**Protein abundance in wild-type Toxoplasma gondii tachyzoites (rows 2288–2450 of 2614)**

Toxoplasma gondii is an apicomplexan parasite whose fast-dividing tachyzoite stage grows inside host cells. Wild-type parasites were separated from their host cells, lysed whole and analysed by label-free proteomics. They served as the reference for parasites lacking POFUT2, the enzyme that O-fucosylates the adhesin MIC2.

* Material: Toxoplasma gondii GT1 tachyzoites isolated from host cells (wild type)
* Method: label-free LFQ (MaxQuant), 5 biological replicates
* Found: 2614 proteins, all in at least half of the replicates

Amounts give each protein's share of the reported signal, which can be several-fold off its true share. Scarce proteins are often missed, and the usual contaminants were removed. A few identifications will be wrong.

{"rank": 2288, "symbol": "TGGT1_285710", "accession": "S7UNZ7", "protein_name": "Thioesterase domain-containing protein", "share (ppm)": 12, "detected_in": "3/5"}
{"rank": 2289, "symbol": "TGGT1_290960", "accession": "S7W4G5", "protein_name": "Pyruvate phosphate dikinase, pep/pyruvate binding domain-containing protein", "share (ppm)": 12, "detected_in": "4/5"}
{"rank": 2290, "symbol": "TGGT1_268730", "accession": "S7WDF3", "protein_name": "Glutaredoxin-related protein", "share (ppm)": 12, "detected_in": "3/5"}
{"rank": 2291, "symbol": "TGGT1_261960", "accession": "S7UY82", "protein_name": "C2H2-type domain-containing protein", "share (ppm)": 12, "detected_in": "4/5"}
{"rank": 2292, "symbol": "TGGT1_279370", "accession": "S7UGL9", "protein_name": "SNARE associated Golgi protein", "share (ppm)": 12, "detected_in": "4/5"}
{"rank": 2293, "symbol": "TGGT1_254420", "accession": "S7VVK9", "protein_name": "Phospholipase, patatin family protein", "share (ppm)": 12, "detected_in": "4/5"}
{"rank": 2294, "symbol": "TGGT1_286210", "accession": "A0A125YR96", "protein_name": "Serine/threonine-protein phosphatase", "share (ppm)": 12, "detected_in": "3/5"}
{"rank": 2295, "symbol": "TGGT1_263270", "accession": "S7WDI7", "protein_name": "Glycerophosphodiester phosphodiesterase family protein", "share (ppm)": 12, "detected_in": "4/5"}
{"rank": 2296, "symbol": "TGGT1_313280", "accession": "S7W1H9", "protein_name": "Probable cytosolic iron-sulfur protein assembly protein CIAO1 homolog", "share (ppm)": 12, "detected_in": "5/5"}
{"rank": 2297, "symbol": "TGGT1_210830", "accession": "S7VTG6", "protein_name": "non-specific serine/threonine protein kinase", "share (ppm)": 12, "detected_in": "5/5"}
{"rank": 2298, "symbol": "TGGT1_277990", "accession": "S7V096", "protein_name": "Ubiquitin thioesterase OTU", "share (ppm)": 12, "detected_in": "5/5"}
{"rank": 2299, "symbol": "TGGT1_278470", "accession": "S7V013", "protein_name": "START-2 domain protein", "share (ppm)": 12, "detected_in": "5/5"}
{"rank": 2300, "symbol": "TGGT1_201180A", "accession": "S7UV86", "protein_name": "Transmembrane protein", "share (ppm)": 12, "detected_in": "4/5"}
{"rank": 2301, "symbol": "TGGT1_289950", "accession": "A0A125YMN9", "protein_name": "Transcription initiation factor IIF subunit alpha", "share (ppm)": 12, "detected_in": "5/5"}
{"rank": 2302, "symbol": "TGGT1_215950", "accession": "A0A125YHY3", "protein_name": "HTH CENPB-type domain-containing protein", "share (ppm)": 12, "detected_in": "4/5"}
{"rank": 2303, "symbol": "TGGT1_304460", "accession": "S7W2X5", "protein_name": "RING-type E3 ubiquitin transferase", "share (ppm)": 12, "detected_in": "5/5"}
{"rank": 2304, "symbol": "TGGT1_235150", "accession": "S7UW99", "protein_name": "Transporter, major facilitator family protein", "share (ppm)": 12, "detected_in": "5/5"}
{"rank": 2305, "symbol": "TGGT1_215730", "accession": "S7UQU8", "protein_name": "Putative Gas41", "share (ppm)": 12, "detected_in": "4/5"}
{"rank": 2306, "symbol": "TGGT1_204320", "accession": "A0A125YMR8", "protein_name": "Transmembrane protein", "share (ppm)": 11, "detected_in": "4/5"}
{"rank": 2307, "symbol": "TGGT1_289980", "accession": "S7UP53", "protein_name": "HAD hydrolase, family IIA protein", "share (ppm)": 11, "detected_in": "3/5"}
{"rank": 2308, "symbol": "TGGT1_218950", "accession": "A0A125YUS9", "protein_name": "Uncharacterized protein", "share (ppm)": 11, "detected_in": "5/5"}
{"rank": 2309, "symbol": "TGGT1_312860", "accession": "S7W1M3", "protein_name": "Uncharacterized protein", "share (ppm)": 11, "detected_in": "4/5"}
{"rank": 2310, "symbol": "TGGT1_238240", "accession": "A0A125YTA5", "protein_name": "Bystin protein", "share (ppm)": 11, "detected_in": "4/5"}
{"rank": 2311, "symbol": "TGGT1_241840", "accession": "S7W0I6", "protein_name": "CUE domain-containing protein", "share (ppm)": 11, "detected_in": "4/5"}
{"rank": 2312, "symbol": "TGGT1_318525", "accession": "S7VT28", "protein_name": "Uncharacterized protein", "share (ppm)": 11, "detected_in": "3/5"}
{"rank": 2313, "symbol": "TGGT1_229630", "accession": "S7V372", "protein_name": "non-specific serine/threonine protein kinase", "share (ppm)": 11, "detected_in": "5/5"}
{"rank": 2314, "symbol": "TGGT1_262560", "accession": "S7W6P8", "protein_name": "Transmembrane protein", "share (ppm)": 11, "detected_in": "4/5"}
{"rank": 2315, "symbol": "TGGT1_234270", "accession": "S7UVF5", "protein_name": "Uncharacterized protein", "share (ppm)": 11, "detected_in": "5/5"}
{"rank": 2316, "symbol": "TGGT1_246590", "accession": "S7V0U3", "protein_name": "Uncharacterized protein", "share (ppm)": 11, "detected_in": "4/5"}
{"rank": 2317, "symbol": "TGGT1_250870", "accession": "S7V050", "protein_name": "Palmitoyltransferase", "share (ppm)": 11, "detected_in": "4/5"}
{"rank": 2318, "symbol": "TGGT1_283740", "accession": "S7W2V3", "protein_name": "RNA recognition motif-containing protein", "share (ppm)": 11, "detected_in": "4/5"}
{"rank": 2319, "symbol": "TGGT1_261260B", "accession": "S7WE60", "protein_name": "Histone lysine demethylase JMJD6a", "share (ppm)": 11, "detected_in": "5/5"}
{"rank": 2320, "symbol": "TGGT1_229310", "accession": "S7V2L0", "protein_name": "Mediator of RNA polymerase II transcription subunit 14", "share (ppm)": 11, "detected_in": "5/5"}
{"rank": 2321, "symbol": "TGGT1_243590", "accession": "S7UFH0", "protein_name": "Endonuclease/exonuclease/phosphatase family protein", "share (ppm)": 11, "detected_in": "4/5"}
{"rank": 2322, "symbol": "TGGT1_269450", "accession": "S7V5K8", "protein_name": "Uncharacterized protein", "share (ppm)": 11, "detected_in": "3/5"}
{"rank": 2323, "symbol": "TGGT1_264060", "accession": "S7UY53", "protein_name": "PCI domain-containing protein", "share (ppm)": 11, "detected_in": "5/5"}
{"rank": 2324, "symbol": "TGGT1_265010", "accession": "S7UHV6", "protein_name": "Glutamate 5-kinase domain-containing protein", "share (ppm)": 11, "detected_in": "5/5"}
{"rank": 2325, "symbol": "TGGT1_253640", "accession": "A0A125YM57", "protein_name": "Ion transport domain-containing protein", "share (ppm)": 11, "detected_in": "3/5"}
{"rank": 2326, "symbol": "TGGT1_248360", "accession": "S7V0Z3", "protein_name": "Uncharacterized protein", "share (ppm)": 11, "detected_in": "3/5"}
{"rank": 2327, "symbol": "TGGT1_241150", "accession": "S7W0D7", "protein_name": "carnosine N-methyltransferase", "share (ppm)": 11, "detected_in": "4/5"}
{"rank": 2328, "symbol": "TGGT1_249690", "accession": "S7V0M2", "protein_name": "Uncharacterized protein", "share (ppm)": 11, "detected_in": "4/5"}
{"rank": 2329, "symbol": "TGGT1_267300", "accession": "S7UHA2", "protein_name": "COPI associated protein", "share (ppm)": 11, "detected_in": "3/5"}
{"rank": 2330, "symbol": "TGGT1_306610", "accession": "S7UIG9", "protein_name": "3' exoribonuclease family, domain 1 domain-containing protein", "share (ppm)": 11, "detected_in": "4/5"}
{"rank": 2331, "symbol": "TGGT1_272030B", "accession": "S7V3S1", "protein_name": "Kelch repeat-containing protein", "share (ppm)": 11, "detected_in": "4/5"}
{"rank": 2332, "symbol": "TGGT1_210380", "accession": "S7UPI4", "protein_name": "Transmembrane protein 184A", "share (ppm)": 11, "detected_in": "5/5"}
{"rank": 2333, "symbol": "TGGT1_244000", "accession": "S7UFQ1", "protein_name": "ATP-dependent RNA helicase", "share (ppm)": 11, "detected_in": "4/5"}
{"rank": 2334, "symbol": "TGGT1_286510", "accession": "A0A125YLP7", "protein_name": "GPI biosynthesis family Pig-F protein", "share (ppm)": 11, "detected_in": "5/5"}
{"rank": 2335, "symbol": "TGGT1_202470", "accession": "S7UVH7", "protein_name": "rRNA metabolism protein, SBDS family protein", "share (ppm)": 11, "detected_in": "4/5"}
{"rank": 2336, "symbol": "TGGT1_264190", "accession": "S7UXX7", "protein_name": "TRUD domain-containing protein", "share (ppm)": 11, "detected_in": "4/5"}
{"rank": 2337, "symbol": "TGGT1_224280", "accession": "S7UW31", "protein_name": "CPSF A subunit region protein", "share (ppm)": 11, "detected_in": "4/5"}
{"rank": 2338, "symbol": "TGGT1_255450", "accession": "S7V2H4", "protein_name": "Uncharacterized protein", "share (ppm)": 11, "detected_in": "3/5"}
{"rank": 2339, "symbol": "TGGT1_255880", "accession": "S7UZM5", "protein_name": "Uncharacterized protein", "share (ppm)": 11, "detected_in": "4/5"}
{"rank": 2340, "symbol": "TGGT1_224860", "accession": "S7W537", "protein_name": "Putative exosome component 2", "share (ppm)": 11, "detected_in": "5/5"}
{"rank": 2341, "symbol": "TGGT1_235990", "accession": "S7URH1", "protein_name": "Uncharacterized protein", "share (ppm)": 11, "detected_in": "4/5"}
{"rank": 2342, "symbol": "TGGT1_252380", "accession": "S7UMK5", "protein_name": "PhoD-like phosphatase metallophosphatase domain-containing protein", "share (ppm)": 11, "detected_in": "4/5"}
{"rank": 2343, "symbol": "TGGT1_246970", "accession": "S7WH19", "protein_name": "3'-5' exonuclease domain-containing protein", "share (ppm)": 10, "detected_in": "4/5"}
{"rank": 2344, "symbol": "TGGT1_288710", "accession": "S7VY92", "protein_name": "Transmembrane protein", "share (ppm)": 10, "detected_in": "5/5"}
{"rank": 2345, "symbol": "TGGT1_359770", "accession": "S7URP3", "protein_name": "SAG-related sequence protein SRS22E", "share (ppm)": 10, "detected_in": "3/5"}
{"rank": 2346, "symbol": "TGGT1_254210", "accession": "S7UMS1", "protein_name": "RNA recognition motif-containing protein", "share (ppm)": 10, "detected_in": "5/5"}
{"rank": 2347, "symbol": "TGGT1_299030", "accession": "S7VV91", "protein_name": "RNA recognition motif 2 protein", "share (ppm)": 10, "detected_in": "5/5"}
{"rank": 2348, "symbol": "TGGT1_216600", "accession": "S7UKX1", "protein_name": "DNA-(apurinic or apyrimidinic site) endonuclease", "share (ppm)": 10, "detected_in": "5/5"}
{"rank": 2349, "symbol": "TGGT1_312380", "accession": "S7UTF8", "protein_name": "Tetratricopeptide repeat-containing protein", "share (ppm)": 10, "detected_in": "4/5"}
{"rank": 2350, "symbol": "TGGT1_227952", "accession": "S7WD67", "protein_name": "14-3-3 superfamily protein", "share (ppm)": 10, "detected_in": "5/5"}
{"rank": 2351, "symbol": "TGGT1_289360", "accession": "S7UQH8", "protein_name": "Transmembrane protein", "share (ppm)": 10, "detected_in": "4/5"}
{"rank": 2352, "symbol": "TGGT1_243390", "accession": "S7UEE2", "protein_name": "ER membrane protein complex subunit 7 beta-sandwich domain-containing protein", "share (ppm)": 10, "detected_in": "3/5"}
{"rank": 2353, "symbol": "TGGT1_203790", "accession": "S7UUB7", "protein_name": "Transmembrane protein", "share (ppm)": 10, "detected_in": "4/5"}
{"rank": 2354, "symbol": "TGGT1_254010", "accession": "S7ULW4", "protein_name": "Serine carboxypeptidase s28 protein", "share (ppm)": 10, "detected_in": "3/5"}
{"rank": 2355, "symbol": "TGGT1_221200B", "accession": "S7W0D8", "protein_name": "CW-type Zinc Finger protein", "share (ppm)": 10, "detected_in": "4/5"}
{"rank": 2356, "symbol": "TGGT1_208550", "accession": "S7UJL1", "protein_name": "Transmembrane protein", "share (ppm)": 9.9, "detected_in": "5/5"}
{"rank": 2357, "symbol": "TGGT1_263710", "accession": "A0A125YIA6", "protein_name": "Acyl-CoA:cholesterol acyltransferase alpha ACAT1-alpha", "share (ppm)": 9.9, "detected_in": "4/5"}
{"rank": 2358, "symbol": "TGGT1_225800", "accession": "S7W5I7", "protein_name": "Iron-sulfur assembly ATPase", "share (ppm)": 9.8, "detected_in": "4/5"}
{"rank": 2359, "symbol": "TGGT1_228080", "accession": "S7W5V4", "protein_name": "tRNA-dihydrouridine(47) synthase [NAD(P)(+)]", "share (ppm)": 9.8, "detected_in": "3/5"}
{"rank": 2360, "symbol": "TGGT1_315980", "accession": "S7UM48", "protein_name": "EREBP-4 family protein", "share (ppm)": 9.7, "detected_in": "4/5"}
{"rank": 2361, "symbol": "TGGT1_208390", "accession": "A0A125YZ17", "protein_name": "Capping alpha-like subunit", "share (ppm)": 9.7, "detected_in": "4/5"}
{"rank": 2362, "symbol": "TGGT1_246090", "accession": "S7WGV1", "protein_name": "ubiquitinyl hydrolase 1", "share (ppm)": 9.7, "detected_in": "4/5"}
{"rank": 2363, "symbol": "TGGT1_221390", "accession": "S7UKE3", "protein_name": "Uncharacterized protein", "share (ppm)": 9.7, "detected_in": "3/5"}
{"rank": 2364, "symbol": "TGGT1_288685", "accession": "S7UQK3", "protein_name": "Fe-S protein assembly co-chaperone HscB protein", "share (ppm)": 9.7, "detected_in": "3/5"}
{"rank": 2365, "symbol": "TGGT1_271280", "accession": "A0A125YWY6", "protein_name": "60S ribosome subunit biogenesis protein NIP7 homolog", "share (ppm)": 9.7, "detected_in": "3/5"}
{"rank": 2366, "symbol": "TGGT1_224990", "accession": "S7WC84", "protein_name": "Uncharacterized protein", "share (ppm)": 9.5, "detected_in": "4/5"}
{"rank": 2367, "symbol": "TGGT1_236530", "accession": "A0A125YQC9", "protein_name": "Defective in cullin neddylation protein", "share (ppm)": 9.4, "detected_in": "3/5"}
{"rank": 2368, "symbol": "TGGT1_244550", "accession": "S7VMW7", "protein_name": "Transmembrane protein", "share (ppm)": 9.4, "detected_in": "4/5"}
{"rank": 2369, "symbol": "TGGT1_314280", "accession": "S7UU15", "protein_name": "AAR2 protein", "share (ppm)": 9.4, "detected_in": "3/5"}
{"rank": 2370, "symbol": "TGGT1_270140", "accession": "A0A125YPH1", "protein_name": "Putative splicing factor DIM1", "share (ppm)": 9.4, "detected_in": "3/5"}
{"rank": 2371, "symbol": "TGGT1_244870A", "accession": "S7W0T6", "protein_name": "Putative quinone oxidoreductase", "share (ppm)": 9.4, "detected_in": "3/5"}
{"rank": 2372, "symbol": "TGGT1_291000", "accession": "A0A125YKU0", "protein_name": "PHD-finger domain-containing protein", "share (ppm)": 9.3, "detected_in": "4/5"}
{"rank": 2373, "symbol": "TGGT1_214590", "accession": "A0A125YVK7", "protein_name": "Micro-fibrillar-associated protein 1", "share (ppm)": 9.3, "detected_in": "4/5"}
{"rank": 2374, "symbol": "TGGT1_264650", "accession": "S7UH29", "protein_name": "Phosphoacetylglucosamine mutase", "share (ppm)": 9.3, "detected_in": "4/5"}
{"rank": 2375, "symbol": "TGGT1_260020", "accession": "S7WEH5", "protein_name": "Transmembrane protein", "share (ppm)": 9.2, "detected_in": "5/5"}
{"rank": 2376, "symbol": "TGGT1_230220", "accession": "S7WIN3", "protein_name": "Uncharacterized protein", "share (ppm)": 9.2, "detected_in": "4/5"}
{"rank": 2377, "symbol": "TGGT1_314530", "accession": "S7UUA9", "protein_name": "RPAP1 family protein", "share (ppm)": 9.1, "detected_in": "5/5"}
{"rank": 2378, "symbol": "TGGT1_203760", "accession": "S7WA49", "protein_name": "Uncharacterized protein", "share (ppm)": 9.1, "detected_in": "4/5"}
{"rank": 2379, "symbol": "TGGT1_290900", "accession": "A0A125YNF0", "protein_name": "Hydrolase, NUDIX family protein", "share (ppm)": 9, "detected_in": "3/5"}
{"rank": 2380, "symbol": "TGGT1_315510", "accession": "A0A125YVR1", "protein_name": "Uncharacterized protein", "share (ppm)": 8.9, "detected_in": "5/5"}
{"rank": 2381, "symbol": "TGGT1_278500", "accession": "S7UZR2", "protein_name": "Cap-specific mRNA (nucleoside-2'-O-)-methyltransferase 2", "share (ppm)": 8.9, "detected_in": "4/5"}
{"rank": 2382, "symbol": "TGGT1_286160B", "accession": "S7VWL2", "protein_name": "Non-specific serine/threonine protein kinase", "share (ppm)": 8.9, "detected_in": "4/5"}
{"rank": 2383, "symbol": "TGGT1_203160", "accession": "S7WAS1", "protein_name": "Uncharacterized protein", "share (ppm)": 8.9, "detected_in": "4/5"}
{"rank": 2384, "symbol": "TGGT1_268710", "accession": "S7V5A5", "protein_name": "Elongation factor Tu GTP binding domain-containing protein", "share (ppm)": 8.8, "detected_in": "5/5"}
{"rank": 2385, "symbol": "TGGT1_227610", "accession": "S7W5Y7", "protein_name": "TRAPPC10/Trs130 N-terminal domain-containing protein", "share (ppm)": 8.8, "detected_in": "5/5"}
{"rank": 2386, "symbol": "TGGT1_235740", "accession": "S7URG0", "protein_name": "Small acidic protein-like domain-containing protein", "share (ppm)": 8.8, "detected_in": "3/5"}
{"rank": 2387, "symbol": "TGGT1_219600", "accession": "S7WAH3", "protein_name": "RNA polymerase III RPC4", "share (ppm)": 8.8, "detected_in": "4/5"}
{"rank": 2388, "symbol": "TGGT1_270740", "accession": "A0A125YMX9", "protein_name": "Cwf15/Cwc15 cell cycle control protein", "share (ppm)": 8.8, "detected_in": "3/5"}
{"rank": 2389, "symbol": "TGGT1_272380", "accession": "S7V3W6", "protein_name": "Transmembrane protein", "share (ppm)": 8.7, "detected_in": "3/5"}
{"rank": 2390, "symbol": "TGGT1_240840", "accession": "S7W0G1", "protein_name": "Bifunctional lysine-specific demethylase and histidyl-hydroxylase", "share (ppm)": 8.7, "detected_in": "5/5"}
{"rank": 2391, "symbol": "TGGT1_203510", "accession": "S7W401", "protein_name": "Zinc finger, C3HC4 type (RING finger) domain-containing protein", "share (ppm)": 8.7, "detected_in": "4/5"}
{"rank": 2392, "symbol": "TGGT1_271360", "accession": "S7V3T8", "protein_name": "Uncharacterized protein", "share (ppm)": 8.7, "detected_in": "5/5"}
{"rank": 2393, "symbol": "TGGT1_255690", "accession": "S7V1W4", "protein_name": "2-C-methyl-D-erythritol 2,4-cyclodiphosphate synthase", "share (ppm)": 8.7, "detected_in": "4/5"}
{"rank": 2394, "symbol": "TGGT1_224520", "accession": "A0A125YGA2", "protein_name": "Alveolin domain containing intermediate filament IMC8", "share (ppm)": 8.7, "detected_in": "5/5"}
{"rank": 2395, "symbol": "TGGT1_258850", "accession": "S7W7N0", "protein_name": "Uncharacterized protein", "share (ppm)": 8.7, "detected_in": "5/5"}
{"rank": 2396, "symbol": "TGGT1_312670", "accession": "S7W8D6", "protein_name": "Uncharacterized protein", "share (ppm)": 8.7, "detected_in": "4/5"}
{"rank": 2397, "symbol": "TGGT1_277910", "accession": "S7W8J3", "protein_name": "Thrombospondin type 1 domain-containing protein", "share (ppm)": 8.7, "detected_in": "4/5"}
{"rank": 2398, "symbol": "TGGT1_200280", "accession": "S7V4I8", "protein_name": "WD domain, G-beta repeat-containing protein", "share (ppm)": 8.7, "detected_in": "4/5"}
{"rank": 2399, "symbol": "TGGT1_255910", "accession": "S7UZA0", "protein_name": "Putative PfMNL-2 CISD1 family iron-sulfur protein", "share (ppm)": 8.7, "detected_in": "3/5"}
{"rank": 2400, "symbol": "TGGT1_207390", "accession": "A0A125YV18", "protein_name": "Putative coatomer protein complex, gamma sub-unit", "share (ppm)": 8.6, "detected_in": "4/5"}
{"rank": 2401, "symbol": "TGGT1_224910", "accession": "S7WC96", "protein_name": "Divalent cation tolerance protein, CutA1 family protein", "share (ppm)": 8.6, "detected_in": "3/5"}
{"rank": 2402, "symbol": "TGGT1_233810", "accession": "S7V3R4", "protein_name": "Sel1 repeat-containing protein", "share (ppm)": 8.5, "detected_in": "4/5"}
{"rank": 2403, "symbol": "TGGT1_264460", "accession": "S7UFQ7", "protein_name": "DNA-directed RNA polymerase III RPC5", "share (ppm)": 8.5, "detected_in": "5/5"}
{"rank": 2404, "symbol": "TGGT1_282070", "accession": "S7UVC3", "protein_name": "Uncharacterized protein", "share (ppm)": 8.5, "detected_in": "3/5"}
{"rank": 2405, "symbol": "TGGT1_233080", "accession": "S7WC26", "protein_name": "G-patch domain-containing protein", "share (ppm)": 8.5, "detected_in": "4/5"}
{"rank": 2406, "symbol": "TGGT1_249320", "accession": "S7V0F8", "protein_name": "Flavodoxin domain-containing protein", "share (ppm)": 8.4, "detected_in": "3/5"}
{"rank": 2407, "symbol": "TGGT1_243430", "accession": "S7UED7", "protein_name": "OTU family cysteine protease", "share (ppm)": 8.3, "detected_in": "4/5"}
{"rank": 2408, "symbol": "TGGT1_234390", "accession": "S7UVG6", "protein_name": "Uncharacterized protein", "share (ppm)": 8.3, "detected_in": "4/5"}
{"rank": 2409, "symbol": "TGGT1_230860", "accession": "S7WB55", "protein_name": "Autophagy protein 5", "share (ppm)": 8.2, "detected_in": "4/5"}
{"rank": 2410, "symbol": "TGGT1_276110", "accession": "A0A125YGL6", "protein_name": "Cytochrome b5 family heme/steroid binding domain-containing protein", "share (ppm)": 8.2, "detected_in": "3/5"}
{"rank": 2411, "symbol": "TGGT1_217560", "accession": "A0A125YU82", "protein_name": "DNA-directed RNA polymerases I, II, and III subunit RPABC5", "share (ppm)": 8.2, "detected_in": "3/5"}
{"rank": 2412, "symbol": "TGGT1_289120", "accession": "S7W4T4", "protein_name": "Glutamic acid-rich protein", "share (ppm)": 8.2, "detected_in": "4/5"}
{"rank": 2413, "symbol": "TGGT1_227420", "accession": "S7WDA3", "protein_name": "4-hydroxy-3-methylbut-2-enyl diphosphate reductase", "share (ppm)": 8.1, "detected_in": "3/5"}
{"rank": 2414, "symbol": "TGGT1_226560", "accession": "S7W5M6", "protein_name": "Zinc finger (CCCH type) motif-containing protein", "share (ppm)": 8.1, "detected_in": "3/5"}
{"rank": 2415, "symbol": "TGGT1_224480", "accession": "S7UWD5", "protein_name": "Putative cell-cycle-associated protein kinase CLK", "share (ppm)": 8.1, "detected_in": "3/5"}
{"rank": 2416, "symbol": "TGGT1_231930", "accession": "S7V3F4", "protein_name": "RING-type domain-containing protein", "share (ppm)": 8.1, "detected_in": "4/5"}
{"rank": 2417, "symbol": "TGGT1_256820", "accession": "S7UZD5", "protein_name": "Zinc finger (CCCH type) motif-containing protein", "share (ppm)": 8.1, "detected_in": "3/5"}
{"rank": 2418, "symbol": "TGGT1_257310", "accession": "S7UYZ6", "protein_name": "CS domain-containing protein", "share (ppm)": 8.1, "detected_in": "4/5"}
{"rank": 2419, "symbol": "TGGT1_293350", "accession": "S7UIR6", "protein_name": "Mitochondrial carrier superfamily protein", "share (ppm)": 8.1, "detected_in": "5/5"}
{"rank": 2420, "symbol": "TGGT1_221940", "accession": "S7VU32", "protein_name": "Adaptin n terminal region domain-containing protein", "share (ppm)": 8, "detected_in": "4/5"}
{"rank": 2421, "symbol": "TGGT1_314430", "accession": "S7W2B2", "protein_name": "protein-tyrosine-phosphatase", "share (ppm)": 8, "detected_in": "4/5"}
{"rank": 2422, "symbol": "TGGT1_232540", "accession": "S7V2W2", "protein_name": "FAD binding domain-containing protein", "share (ppm)": 8, "detected_in": "4/5"}
{"rank": 2423, "symbol": "TGGT1_231890", "accession": "S7V2Q4", "protein_name": "Putative beta-ketoacyl-acyl carrier protein synthase III", "share (ppm)": 8, "detected_in": "3/5"}
{"rank": 2424, "symbol": "TGGT1_226620", "accession": "S7UXG3", "protein_name": "Uncharacterized protein", "share (ppm)": 7.9, "detected_in": "4/5"}
{"rank": 2425, "symbol": "TGGT1_205500", "accession": "S7W326", "protein_name": "Utp14", "share (ppm)": 7.9, "detected_in": "3/5"}
{"rank": 2426, "symbol": "TGGT1_267680", "accession": "S7UHR6", "protein_name": "Microneme protein MIC12", "share (ppm)": 7.8, "detected_in": "4/5"}
{"rank": 2427, "symbol": "TGGT1_316100", "accession": "S7UMD8", "protein_name": "Queuine trna-ribosyltransferase domain-containing protein", "share (ppm)": 7.8, "detected_in": "4/5"}
{"rank": 2428, "symbol": "TGGT1_309960A", "accession": "S7USV7", "protein_name": "KH domain protein", "share (ppm)": 7.8, "detected_in": "4/5"}
{"rank": 2429, "symbol": "TGGT1_305940", "accession": "S7UIA8", "protein_name": "RING-type E3 ubiquitin transferase", "share (ppm)": 7.8, "detected_in": "5/5"}
{"rank": 2430, "symbol": "TGGT1_286050", "accession": "A0A125YXM1", "protein_name": "Tic22-like family protein", "share (ppm)": 7.8, "detected_in": "4/5"}
{"rank": 2431, "symbol": "TGGT1_321290", "accession": "S7UIA9", "protein_name": "Pre-mRNA-splicing factor 18", "share (ppm)": 7.8, "detected_in": "4/5"}
{"rank": 2432, "symbol": "TGGT1_223600", "accession": "S7W4W0", "protein_name": "Transmembrane protein", "share (ppm)": 7.7, "detected_in": "4/5"}
{"rank": 2433, "symbol": "TGGT1_294440", "accession": "S7VR35", "protein_name": "NOL1/NOP2/sun family protein", "share (ppm)": 7.7, "detected_in": "3/5"}
{"rank": 2434, "symbol": "TGGT1_278220", "accession": "S7WFW2", "protein_name": "Ribosomal protein L46", "share (ppm)": 7.7, "detected_in": "3/5"}
{"rank": 2435, "symbol": "TGGT1_214620", "accession": "S7W5Q5", "protein_name": "Putative hypoxia-inducible factor prolyl hydroxylase (Phd2)", "share (ppm)": 7.6, "detected_in": "4/5"}
{"rank": 2436, "symbol": "TGGT1_226060", "accession": "S7UWS8", "protein_name": "Transmembrane amino acid transporter protein", "share (ppm)": 7.6, "detected_in": "5/5"}
{"rank": 2437, "symbol": "TGGT1_204390", "accession": "S7W369", "protein_name": "2OG-Fe(II) oxygenase family protein", "share (ppm)": 7.5, "detected_in": "4/5"}
{"rank": 2438, "symbol": "TGGT1_280400", "accession": "S7UTN1", "protein_name": "Q-cell neuroblast polarization protein", "share (ppm)": 7.5, "detected_in": "4/5"}
{"rank": 2439, "symbol": "TGGT1_283878", "accession": "S7UNP7", "protein_name": "RNA recognition motif-containing protein", "share (ppm)": 7.5, "detected_in": "3/5"}
{"rank": 2440, "symbol": "TGGT1_254800", "accession": "S7UM84", "protein_name": "Uncharacterized protein", "share (ppm)": 7.4, "detected_in": "3/5"}
{"rank": 2441, "symbol": "TGGT1_310380", "accession": "S7USC7", "protein_name": "Brix domain containing protein", "share (ppm)": 7.4, "detected_in": "3/5"}
{"rank": 2442, "symbol": "TGGT1_262480", "accession": "S7UXR9", "protein_name": "Putative dynein light chain roadblock-type 2", "share (ppm)": 7.4, "detected_in": "3/5"}
{"rank": 2443, "symbol": "TGGT1_310930", "accession": "S7W8Z1", "protein_name": "Uncharacterized protein", "share (ppm)": 7.3, "detected_in": "5/5"}
{"rank": 2444, "symbol": "TGGT1_289010", "accession": "S7UQD6", "protein_name": "RNA recognition motif-containing protein", "share (ppm)": 7.3, "detected_in": "5/5"}
{"rank": 2445, "symbol": "TGGT1_212980", "accession": "S7UPA2", "protein_name": "K Homology domain-containing protein", "share (ppm)": 7.3, "detected_in": "3/5"}
{"rank": 2446, "symbol": "TGGT1_203480", "accession": "S7UVB6", "protein_name": "Central domain galactose oxidase", "share (ppm)": 7.2, "detected_in": "3/5"}
{"rank": 2447, "symbol": "TGGT1_224530", "accession": "A0A125YUN3", "protein_name": "Alveolin domain containing intermediate filament IMC5", "share (ppm)": 7.1, "detected_in": "3/5"}
{"rank": 2448, "symbol": "TGGT1_238400", "accession": "S7URL6", "protein_name": "phosphoinositide 5-phosphatase", "share (ppm)": 7.1, "detected_in": "3/5"}
{"rank": 2449, "symbol": "TGGT1_253570", "accession": "A0A125YG30", "protein_name": "Uncharacterized protein", "share (ppm)": 7.1, "detected_in": "3/5"}
{"rank": 2450, "symbol": "TGGT1_224820", "accession": "S7W544", "protein_name": "Uncharacterized protein", "share (ppm)": 7.1, "detected_in": "5/5"}